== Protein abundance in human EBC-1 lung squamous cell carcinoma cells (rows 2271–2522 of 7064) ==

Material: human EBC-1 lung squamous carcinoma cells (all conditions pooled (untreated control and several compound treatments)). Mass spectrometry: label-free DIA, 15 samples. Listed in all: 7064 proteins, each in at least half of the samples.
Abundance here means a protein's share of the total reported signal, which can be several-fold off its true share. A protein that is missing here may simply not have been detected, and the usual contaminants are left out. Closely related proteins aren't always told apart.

gene_name	accession	name	amount (ppm)
POLR2J	P52435	DNA-directed RNA polymerase II subunit RPB11-a	77
SEPTIN8	Q92599	Septin-8	76
SMARCA4	P51532	SWI/SNF-related matrix-associated actin-dependent regulator of chromatin subfamily A member 4	76
DPP9	Q86TI2	Dipeptidyl peptidase 9	76
ABCF2	Q9UG63	ATP-binding cassette sub-family F member 2	76
CYP51A1	Q16850	Lanosterol 14-alpha demethylase	76
PPP1CC	P36873	Serine/threonine-protein phosphatase PP1-gamma catalytic subunit	76
NSUN5	Q96P11	28S rRNA (cytosine-C(5))-methyltransferase	76
CD46	P15529	Membrane cofactor protein	76
MIEN1	Q9BRT3	Migration and invasion enhancer 1	76
SPAST	Q9UBP0	Spastin	76
OTULIN	Q96BN8	Ubiquitin thioesterase otulin	76
HMGCL	P35914	Hydroxymethylglutaryl-CoA lyase, mitochondrial	76
DPF2	Q92785	Zinc finger protein ubi-d4	76
NOC2L	Q9Y3T9	Nucleolar complex protein 2 homolog	76
CARS1	P49589	Cysteine--tRNA ligase, cytoplasmic	76
MRPL13	Q9BYD1	Large ribosomal subunit protein uL13m	76
RMDN1	Q96DB5	Regulator of microtubule dynamics protein 1	76
OCLN	Q16625	Occludin	76
PPP1R7	Q15435	Protein phosphatase 1 regulatory subunit 7	76
HDGFL2	Q7Z4V5	Hepatoma-derived growth factor-related protein 2	76
RHOG	P84095	Rho-related GTP-binding protein RhoG	76
SH3GLB1	Q9Y371	Endophilin-B1	75
NUP133	Q8WUM0	Nuclear pore complex protein Nup133	75
LSM14A	Q8ND56	Protein LSM14 homolog A	75
KATNA1	O75449	Katanin p60 ATPase-containing subunit A1	75
THOC3	Q96J01	THO complex subunit 3	75
GATAD2B	Q8WXI9	Transcriptional repressor p66-beta	75
RBM12B	Q8IXT5	RNA-binding protein 12B	75
HSBP1	O75506	Heat shock factor-binding protein 1	75
HK2	P52789	Hexokinase-2	75
ZNF512	Q96ME7	Zinc finger protein 512	75
PDPR	Q8NCN5	Pyruvate dehydrogenase phosphatase regulatory subunit, mitochondrial	75
MYD88	Q99836	Myeloid differentiation primary response protein MyD88	75
NELFB	Q8WX92	Negative elongation factor B	75
ANKRD17	O75179	Ankyrin repeat domain-containing protein 17	75
SYMPK	Q92797	Symplekin	75
KIF16B	Q96L93	Kinesin-like protein KIF16B	75
GOLGA2	Q08379	Golgin subfamily A member 2	75
ATXN2	Q99700	Ataxin-2	75
CENPV	Q7Z7K6	Centromere protein V	75
DNAJC3	Q13217	DnaJ homolog subfamily C member 3	75
CHMP6	Q96FZ7	Charged multivesicular body protein 6	75
ATP6AP1	Q15904	V-type proton ATPase subunit S1	75
NOP10	Q9NPE3	H/ACA ribonucleoprotein complex subunit 3	75
RAB27B	O00194	Ras-related protein Rab-27B	75
SEPHS1	P49903	Selenide, water dikinase 1	75
CASKIN2	Q8WXE0	Caskin-2	75
SLC35F6	Q8N357	Solute carrier family 35 member F6	75
APIP	Q96GX9	Methylthioribulose-1-phosphate dehydratase	74
SURF6	O75683	Surfeit locus protein 6	74
SMC2	O95347	Structural maintenance of chromosomes protein 2	74
LSM12	Q3MHD2	Protein LSM12	74
PLCB3	Q01970	1-phosphatidylinositol 4,5-bisphosphate phosphodiesterase beta-3	74
CDK4	P11802	Cyclin-dependent kinase 4	74
NUDCD3	Q8IVD9	NudC domain-containing protein 3	74
HUWE1	Q7Z6Z7	E3 ubiquitin-protein ligase HUWE1	74
RFC3	P40938	Replication factor C subunit 3	74
PSMG1	O95456	Proteasome assembly chaperone 1	74
POLR1E	Q9GZS1	DNA-directed RNA polymerase I subunit RPA49	74
BCL2L13	Q9BXK5	Bcl-2-like protein 13	74
EIF4G3	O43432	Eukaryotic translation initiation factor 4 gamma 3	74
LCLAT1	Q6UWP7	Lysocardiolipin acyltransferase 1	74
ARGLU1	Q9NWB6	Arginine and glutamate-rich protein 1	74
NCLN	Q969V3	BOS complex subunit NCLN	74
LUZP1	Q86V48	Leucine zipper protein 1	74
IKBIP	Q70UQ0	Inhibitor of nuclear factor kappa-B kinase-interacting protein	74
C1orf52	Q8N6N3	UPF0690 protein C1orf52	74
BCAM	P50895	Basal cell adhesion molecule	73
A0A140VKC9	A0A140VKC9	thioredoxin-disulfide reductase	73
AFDN	P55196	Afadin	73
GINS4	Q9BRT9	DNA replication complex GINS protein SLD5	73
ITGB8	P26012	Integrin beta-8	73
NCAPH	Q15003	Condensin complex subunit 2	73
CDK5	Q00535	Cyclin-dependent kinase 5	73
ESRP1	Q6NXG1	Epithelial splicing regulatory protein 1	73
ERMP1	Q7Z2K6	Endoplasmic reticulum metallopeptidase 1	73
SSU72	Q9NP77	RNA polymerase II subunit A C-terminal domain phosphatase SSU72	73
P3H1	Q32P28	Prolyl 3-hydroxylase 1	73
CUX1	P39880	Homeobox protein cut-like 1	73
ACSL1	P33121	Long-chain-fatty-acid--CoA ligase 1	73
NELFCD	Q8IXH7	Negative elongation factor C/D	73
DHRS3	O75911	Short-chain dehydrogenase/reductase 3	73
PRMT5	O14744	Protein arginine N-methyltransferase 5	73
INTS1	Q8N201	Integrator complex subunit 1	73
ALG1	Q9BT22	Chitobiosyldiphosphodolichol beta-mannosyltransferase	73
NOP9	Q86U38	Nucleolar protein 9	73
CERS2	Q96G23	Ceramide synthase 2	73
PURB	Q96QR8	Transcriptional regulator protein Pur-beta	73
MT-ND5	P03915	NADH-ubiquinone oxidoreductase chain 5	73
HDAC2	Q92769	Histone deacetylase 2	73
ALDH6A1	Q02252	Methylmalonate-semialdehyde/malonate-semialdehyde dehydrogenase [acylating], mitochondrial	73
BAX	Q07812	Apoptosis regulator BAX	72
USP3	Q9Y6I4	Ubiquitin carboxyl-terminal hydrolase 3	72
BACC1	Q8IXM2	BPTF-associated chromatin complex component 1	72
GOLGB1	Q14789	Golgin subfamily B member 1	72
CRADD	P78560	Death domain-containing protein CRADD	72
CDK9	P50750	Cyclin-dependent kinase 9	72
CTSZ	Q9UBR2	Cathepsin Z	72
GMEB2	Q9UKD1	Glucocorticoid modulatory element-binding protein 2	72
COX20	Q5RI15	Cytochrome c oxidase assembly protein COX20, mitochondrial	72
PPP1R13L	Q8WUF5	RelA-associated inhibitor	72
USP39	Q53GS9	Ubiquitin carboxyl-terminal hydrolase 39	72
FDXR	P22570	NADPH:adrenodoxin oxidoreductase, mitochondrial	72
ADAP1	O75689	Arf-GAP with dual PH domain-containing protein 1	72
NUP85	Q9BW27	Nuclear pore complex protein Nup85	72
KPNA3	O00505	Importin subunit alpha-4	72
FAU	P62861	Ubiquitin-like FUBI-ribosomal protein eS30 fusion protein	72
HSPG2	P98160	Basement membrane-specific heparan sulfate proteoglycan core protein	72
MAP3K2	Q9Y2U5	Mitogen-activated protein kinase kinase kinase 2	72
PTPN1	P18031	Tyrosine-protein phosphatase non-receptor type 1	72
OXA1L	Q15070	Mitochondrial inner membrane protein OXA1L	72
XAB2	Q9HCS7	Pre-mRNA-splicing factor SYF1	72
BRI3BP	Q8WY22	BRI3-binding protein	72
DDRGK1	Q96HY6	DDRGK domain-containing protein 1	72
DHX36	Q9H2U1	ATP-dependent DNA/RNA helicase DHX36	72
MAGT1	Q9H0U3	Dolichyl-diphosphooligosaccharide--protein glycosyltransferase subunit MAGT1	72
PFDN4	Q9NQP4	Prefoldin subunit 4	72
OVCA2	Q8WZ82	Esterase OVCA2	71
TANC2	Q9HCD6	Protein TANC2	71
IFIT3	O14879	Interferon-induced protein with tetratricopeptide repeats 3	71
NUP107	P57740	Nuclear pore complex protein Nup107	71
UBE2G1	P62253	Ubiquitin-conjugating enzyme E2 G1	71
LEMD3	Q9Y2U8	Inner nuclear membrane protein Man1	71
AP1M1	Q9BXS5	AP-1 complex subunit mu-1	71
RAB5A	P20339	Ras-related protein Rab-5A	71
SPTLC1	O15269	Serine palmitoyltransferase 1	71
COL6A1	P12109	Collagen alpha-1(VI) chain	71
RCN2	Q14257	Reticulocalbin-2	71
PDP1	Q9P0J1	[Pyruvate dehydrogenase [acetyl-transferring]]-phosphatase 1, mitochondrial	71
HSPA2	P54652	Heat shock-related 70 kDa protein 2	71
TSPAN3	O60637	Tetraspanin-3	71
LAMTOR3	Q9UHA4	Ragulator complex protein LAMTOR3	71
MACF1	Q9UPN3	Microtubule-actin cross-linking factor 1, isoforms 1/2/3/4/5	71
UBAP2	Q5T6F2	Ubiquitin-associated protein 2	71
ERAP1	Q9NZ08	Endoplasmic reticulum aminopeptidase 1	71
TRIP10	Q15642	Cdc42-interacting protein 4	71
SRPK1	Q96SB4	SRSF protein kinase 1	71
NT5C3A	Q9H0P0	Cytosolic 5'-nucleotidase 3A	70
GIPC1	O14908	PDZ domain-containing protein GIPC1	70
RBM28	Q9NW13	RNA-binding protein 28	70
MRPS9	P82933	Small ribosomal subunit protein uS9m	70
GON7	Q9BXV9	EKC/KEOPS complex subunit GON7	70
ZMPSTE24	O75844	CAAX prenyl protease 1 homolog	70
ACACA	Q13085	Acetyl-CoA carboxylase 1	70
PGM2L1	Q6PCE3	Glucose 1,6-bisphosphate synthase	70
DDX47	Q9H0S4	Probable ATP-dependent RNA helicase DDX47	70
MTHFD2	P13995	Bifunctional methylenetetrahydrofolate dehydrogenase/cyclohydrolase, mitochondrial	70
KIF2A	O00139	Kinesin-like protein KIF2A	70
DNAJB12	Q9NXW2	DnaJ homolog subfamily B member 12	70
SUPT6H	Q7KZ85	Transcription elongation factor SPT6	70
SEC62	Q99442	Translocation protein SEC62	70
MANBAL	Q9NQG1	Protein MANBAL	70
MYH14	Q7Z406	Myosin-14	70
NFRKB	Q6P4R8	Nuclear factor related to kappa-B-binding protein	70
UNC45A	Q9H3U1	Protein unc-45 homolog A	70
STRBP	Q96SI9	Spermatid perinuclear RNA-binding protein	70
LIG4	P49917	DNA ligase 4	70
ARMC1	Q9NVT9	Armadillo repeat-containing protein 1	69
PDLIM5	Q96HC4	PDZ and LIM domain protein 5	69
SIGMAR1	Q99720	Sigma non-opioid intracellular receptor 1	69
SOWAHC	Q53LP3	Ankyrin repeat domain-containing protein SOWAHC	69
BRK1	Q8WUW1	Protein BRICK1	69
SCAMP2	O15127	Secretory carrier-associated membrane protein 2	69
NOL7	Q9UMY1	U3 small nucleolar RNA-associated protein NOL7	69
CASP6	P55212	Caspase-6	69
TERF2	Q15554	Telomeric repeat-binding factor 2	69
GFUS	Q13630	GDP-L-fucose synthase	69
RBM26	Q5T8P6	RNA-binding protein 26	69
BCL10	O95999	B-cell lymphoma/leukemia 10	69
STAT1	P42224	Signal transducer and activator of transcription 1-alpha/beta	69
FKBP15	Q5T1M5	FK506-binding protein 15	69
SELENOH	Q8IZQ5	Selenoprotein H	69
AAMP	Q13685	Angio-associated migratory cell protein	69
RRP36	Q96EU6	Ribosomal RNA processing protein 36 homolog	69
C8orf82	Q6P1X6	UPF0598 protein C8orf82	69
SLC44A1	Q8WWI5	Choline transporter-like protein 1	69
RNF214	Q8ND24	RING finger protein 214	69
LRRFIP1	Q32MZ4	Leucine-rich repeat flightless-interacting protein 1	69
SLC25A22	Q9H936	Mitochondrial glutamate carrier 1	69
ZW10	O43264	Centromere/kinetochore protein zw10 homolog	69
RNMT	O43148	mRNA cap guanine-N(7) methyltransferase	69
FIP1L1	Q6UN15	Pre-mRNA 3'-end-processing factor FIP1	69
SCYL2	Q6P3W7	SCY1-like protein 2	68
POLR1C	O15160	DNA-directed RNA polymerases I and III subunit RPAC1	68
TRUB1	Q8WWH5	Pseudouridylate synthase TRUB1	68
DDX54	Q8TDD1	ATP-dependent RNA helicase DDX54	68
GM2A	P17900	Ganglioside GM2 activator	68
COG2	Q14746	Conserved oligomeric Golgi complex subunit 2	68
MRPL33	O75394	Large ribosomal subunit protein bL33m	68
KIF3B	O15066	Kinesin-like protein KIF3B	68
COLGALT1	Q8NBJ5	Procollagen galactosyltransferase 1	68
RNF40	O75150	E3 ubiquitin-protein ligase BRE1B	68
NFKB1	P19838	Nuclear factor NF-kappa-B p105 subunit	68
PSAT1	Q9Y617	Phosphoserine aminotransferase	68
AATF	Q9NY61	Protein AATF	68
POLR2B	P30876	DNA-directed RNA polymerase II subunit RPB2	68
XPO4	Q9C0E2	Exportin-4	68
SETD3	Q86TU7	Actin-histidine N-methyltransferase	68
BAG3	O95817	BAG family molecular chaperone regulator 3	68
XPO7	Q9UIA9	Exportin-7	68
CASP3	P42574	Caspase-3	68
LNPEP	Q9UIQ6	Leucyl-cystinyl aminopeptidase	68
MBOAT7	Q96N66	Membrane-bound acylglycerophosphatidylinositol O-acyltransferase MBOAT7	68
ADNP	Q9H2P0	Activity-dependent neuroprotector homeobox protein	68
PTGR2	Q8N8N7	Prostaglandin reductase 2	68
MRPL41	Q8IXM3	Large ribosomal subunit protein mL41	68
MCAM	P43121	Cell surface glycoprotein MUC18	68
RRP1	P56182	Ribosomal RNA processing protein 1 homolog A	68
TTC1	Q99614	Tetratricopeptide repeat protein 1	68
GLRX5	Q86SX6	Glutaredoxin-related protein 5, mitochondrial	68
PLOD1	Q02809	Procollagen-lysine,2-oxoglutarate 5-dioxygenase 1	68
BUD13	Q9BRD0	BUD13 homolog	68
SMARCB1	Q12824	SWI/SNF-related matrix-associated actin-dependent regulator of chromatin subfamily B member 1	68
MECR	Q9BV79	Enoyl-[acyl-carrier-protein] reductase, mitochondrial	67
GAK	O14976	Cyclin-G-associated kinase	67
NAGA	P17050	Alpha-N-acetylgalactosaminidase	67
IMP4	Q96G21	U3 small nucleolar ribonucleoprotein protein IMP4	67
RAI1	Q7Z5J4	Retinoic acid-induced protein 1	67
NCSTN	Q92542	Nicastrin	67
SARS2	Q9NP81	Serine--tRNA ligase, mitochondrial	67
VDAC3	Q9Y277	Non-selective voltage-gated ion channel VDAC3	67
FAM98B	Q52LJ0	Protein FAM98B	67
DOHH	Q9BU89	Deoxyhypusine hydroxylase	67
ACAD10	Q6JQN1	Acyl-CoA dehydrogenase family member 10	67
EEA1	Q15075	Early endosome antigen 1	67
NOTCH2	Q04721	Neurogenic locus notch homolog protein 2	67
CACTIN	Q8WUQ7	Splicing factor Cactin	67
AKAP17A	Q02040	A-kinase anchor protein 17A	67
SORD	Q00796	Sorbitol dehydrogenase	67
TBRG4	Q969Z0	FAST kinase domain-containing protein 4	67
BRD2	P25440	Bromodomain-containing protein 2	67
PSMF1	Q92530	Proteasome inhibitor PI31 subunit	67
SCYL1	Q96KG9	N-terminal kinase-like protein	67
RING1	Q06587	E3 ubiquitin-protein ligase RING1	67
PSME4	Q14997	Proteasome activator complex subunit 4	67
NDUFB1	O75438	NADH dehydrogenase [ubiquinone] 1 beta subcomplex subunit 1	67
GABARAPL2	P60520	Gamma-aminobutyric acid receptor-associated protein-like 2	67
IMPA1	P29218	Inositol monophosphatase 1	67
PACS1	Q6VY07	Phosphofurin acidic cluster sorting protein 1	67
TSG101	Q99816	Tumor susceptibility gene 101 protein	66
YIPF4	Q9BSR8	Protein YIPF4	66
ADAM9	Q13443	Disintegrin and metalloproteinase domain-containing protein 9	66
GTF3C1	Q12789	General transcription factor 3C polypeptide 1	66
FCRLA	Q7L513	Fc receptor-like A	66
SUCLA2	Q9P2R7	Succinate--CoA ligase [ADP-forming] subunit beta, mitochondrial	66
SIAE	Q9HAT2	Sialate O-acetylesterase	66
C11orf68	Q9H3H3	UPF0696 protein C11orf68	66
MRPS2	Q9Y399	Small ribosomal subunit protein uS2m	66
GCS1	Q58F09	Mannosyl-oligosaccharide glucosidase	66
PPFIBP1	Q86W92	Liprin-beta-1	66
GEMIN5	Q8TEQ6	Gem-associated protein 5	66